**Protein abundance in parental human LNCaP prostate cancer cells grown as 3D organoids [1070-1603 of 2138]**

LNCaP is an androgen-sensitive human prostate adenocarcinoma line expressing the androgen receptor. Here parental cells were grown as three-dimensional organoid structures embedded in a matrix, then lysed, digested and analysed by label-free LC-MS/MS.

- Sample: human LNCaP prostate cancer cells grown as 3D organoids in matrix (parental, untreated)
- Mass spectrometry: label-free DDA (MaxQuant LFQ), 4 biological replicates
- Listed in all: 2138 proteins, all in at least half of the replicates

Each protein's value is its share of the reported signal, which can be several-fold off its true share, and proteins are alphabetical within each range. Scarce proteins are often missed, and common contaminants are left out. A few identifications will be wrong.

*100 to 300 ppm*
- ABHD14B
- ACADS
- ACO1
- ACOX1
- ALDH3A2
- AP2M1
- ARL6IP5
- ARPC4
- ATP1B3
- ATXN2L
- BCAT2
- BRIX1
- BTF3
- CAPZA2
- CARHSP1
- CBR1
- CCAR1
- CCDC51
- CCDC86
- CDC42
- CHMP4B
- CLINT1
- CLPB
- CLTA
- COPS3
- COPS5
- CPD
- CPOX
- CTPS1
- CYB5B
- CYB5R1
- DCTN1
- DECR1
- DEGS1
- DFFA
- DHCR7
- DNAJA3
- DNM2
- EEF1E1
- EIF3J
- EIF3K
- EIF4G2
- ENOPH1
- EPCAM
- FAH
- FAHD1
- FIS1
- FUBP3
- FXR2
- GAMT
- GBE1
- GCSH
- GET3
- GFUS
- GNB1
- GNL3
- GNPNAT1
- GNS
- GPD2
- GPT2
- HNRNPH3
- HSD17B8
- KPNA2
- KPNA4
- LAD1
- LAMTOR3
- LAMTOR5
- LASP1
- LDHD
- LPP
- LSM2
- LUC7L3
- MAN2B1
- MAOB
- MAPK1
- MB
- MDC1
- ME1
- MRPL1
- MRPL13
- MRPL3
- MRPL4
- MRPL44
- MRPL45
- MRPL46
- MRPL50
- MRPS22
- MRPS23
- MRPS34
- MRTFB
- MT2A/MT1X/MT1G
- NAA50
- NAT10
- NDUFA10
- NDUFA13
- NDUFA7
- NDUFA9
- NDUFB7
- NDUFS4
- NDUFS6
- NME3
- NT5DC1
- NT5DC2
- NUP133
- NUP155
- NUP62
- NUP98
- OPA1
- PDCD6
- PDE12
- PDIA5
- PEX19
- PFDN1
- PGLS
- PHPT1
- PICALM
- PNPT1
- PSMD10
- PSMD12
- PSMD14
- PSMD9
- PSMF1
- PTGES2
- PTPN11
- PWP1
- PYM1
- RAB10
- RAB2A/RAB2B
- RBM25
- RDX
- RIDA
- RPS24
- RRP12
- RRP9
- SAFB
- SCFD1
- SDF4
- SEC61B
- SF3B5
- SH3BGRL3
- SKIC8
- SLC3A2
- SMC3
- SNX2
- SPRYD4
- SRRT
- SRSF11
- STEAP1
- STT3A
- TACO1
- TARS2
- TBL2
- THOP1
- THUMPD1
- TM9SF4
- TSPO
- TWF1
- TXN2
- U2SURP
- UBA2
- UBA6
- UCHL5
- UQCRQ
- VAPB
- VBP1
- WDR12
- XPOT
- YTHDF2

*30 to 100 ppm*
- AAAS
- AARSD1
- ABAT
- ABCB6
- ABCF1
- ACOT7
- ACTR1A
- ADISSP
- ADNP
- ADSS2
- AGTRAP
- AIDA
- AIP
- AKR7A2
- ALCAM
- ANP32E
- AP1G1
- AP2A1
- AP2A2
- AP3D1
- ARFGAP3
- ARFIP2
- ARHGAP1
- ARL1
- ARPC1B
- ARPC5L
- ASAH1
- ATP6V0D1
- ATP6V1E1
- ATPAF1
- B2M
- BCAP31
- BCAS2
- BZW2
- C11orf54
- C8orf82
- CD2AP
- CD81
- CDC5L
- CDC73
- CDK5RAP3
- CDV3
- CHCHD4
- CHD4
- CHERP
- CHP1
- CHTOP
- CISD3
- CKAP5
- CKS2
- CLGN
- CLIC4
- CMC1
- CNP
- COA6
- COASY
- COLGALT1
- COPS8
- CORO1C
- CPSF7
- CRKL
- CSTF1
- CSTF2
- CTBP2
- CTSH
- CUL4A
- CYP51A1
- CZIB
- DAD1
- DAP3
- DCUN1D1
- DDX18
- DDX23
- DDX24
- DENR
- DHCR24
- DHFR
- DNAJC7
- DNASE2
- DNPH1
- DPM1
- DPYSL2
- DUSP3
- DYNC1I2
- DYNC1LI1
- DYNC1LI2
- EBNA1BP2
- ECPAS
- EDC4
- EEA1
- EGFR
- EMC2
- EPS15L1
- ETFDH
- ETHE1
- EXOSC4
- EXOSC6
- EZR
- FAAH
- FAF2
- FDFT1
- FDX1
- FKBP8
- FOXA1
- FTSJ3
- FXR1
- GALNT2
- GBF1
- GCDH
- GLRX5
- GOLGA3
- GOLGB1
- GORASP2
- GPS1
- GPX1
- GRN
- GTF2E1
- GTF2F2
- GUK1
- HAT1
- HAX1
- HCCS
- HDDC3
- HEBP1
- HGS
- HK2
- HLTF
- HMGCL
- IDE
- IDH3B
- IDI1
- IFT25
- ILVBL
- IMPA1
- IRF2BP2
- ISOC1
- KGD4
- KIFBP
- KPNA6/KPNA5
- KRI1
- KRR1
- LAMTOR1
- LANCL1
- LARP4
- LARS2
- LGMN
- LIMA1
- LMNA
- LSM6
- MACROD1
- MAGEA10
- MARS2
- MAT2B
- MAVS
- MBLAC2
- MBNL1
- MBOAT7
- MCTS1
- METAP1
- MKI67
- MLEC
- MLH1
- MRPL10
- MRPL11
- MRPL14
- MRPL15
- MRPL19
- MRPL22
- MRPL24
- MRPL38
- MRPL39
- MRPL40
- MRPL47
- MRPL49
- MRPL53
- MRPL58
- MRPL9
- MRPS11
- MRPS14
- MRPS17
- MRPS18B
- MRPS2
- MRPS26
- MRPS27
- MRPS28
- MRPS30
- MRPS7
- MRPS9
- MT-ATP8
- MTARC1
- MTHFD2
- MYCBP
- NAGA
- NAPG
- NCLN
- NDUFA11
- NDUFA12
- NDUFA2
- NDUFB1
- NDUFB3
- NDUFB4
- NDUFC2/NDUFC2-KCTD14
- NDUFS8
- NDUFV3
- NEK9
- NENF
- NHP2
- NIBAN2
- NIP7
- NLE1
- NPLOC4
- NR2C2AP
- NSF
- NT5C2
- NUCB1
- NUDT2
- NUDT9
- NUP205
- NUP214
- NUP35
- NUP50
- NUP54
- NUP88
- OAS3
- OCIAD2
- OGA
- OSBPL8
- OXSR1
- PAIP1
- PAK2
- PAPSS1
- PBDC1
- PDHX
- PDK1
- PDLIM1
- PFAS
- PFDN5
- PGM3
- PGP
- PGRMC2
- PHF5A
- PHF6
- PIN1
- PITPNA
- PLAA
- PLRG1
- PLS3
- PMPCA
- POFUT1
- POLDIP3
- POR
- PPID
- PPIH
- PPM1A
- PPM1G
- PPME1
- PPP1CA
- PPP1R12A
- PPP1R8
- PPP6R3
- PREP
- PRKAR1A
- PRPF4
- PRPF6
- PRPS1
- PRPSAP2
- PRRC1
- PRRC2A
- PTPRF
- PURA
- QDPR
- RAB18
- RAB1B
- RAD23A
- RANBP3
- RBM10
- RBM12
- RDH13
- REEP5
- RFC2
- RFC4
- RPL7L1
- RPP30
- RPRD1B
- RPS10
- RTN4
- SACM1L
- SAMM50
- SART1
- SART3
- SCAMP1
- SDF2L1
- SDR39U1
- SEC63
- SEH1L
- SERBP1
- SH3BGRL
- SH3GLB2
- SHTN1
- SIAE
- SLC25A13
- SLC25A22
- SLK
- SLTM
- SMARCA5
- SMARCC2
- SMARCE1
- SMC4
- SMCHD1
- SMS
- SNAP23
- SNTB2
- SNX1
- SNX3
- SNX6
- SOD2
- SPR
- SPTBN2
- SQOR
- SRI
- SRP54
- STAT1
- STAU1
- STEAP2
- STIM1
- SUCLA2
- SUMF2
- SUPT6H
- SYAP1
- SYNGR2
- TAF15
- TBL3
- TCERG1
- THEM6
- THNSL1
- THOC3
- THYN1
- TLE3
- TMA7
- TMED4
- TMEM109
- TMOD3
- TMT1A
- TMX1
- TOLLIP
- TOMM22
- TOR1AIP1
- TPD52
- TRMT10C
- TRNT1
- TUBG1/TUBG2
- TXLNA
- UBQLN2
- UBXN1
- UBXN4
- UQCRH/UQCRHL
- USP15
- VAT1
- VPS26A
- VPS4A
- VPS4B
- WDR82
- XPO7
- XRN2
- YARS2
- ZFR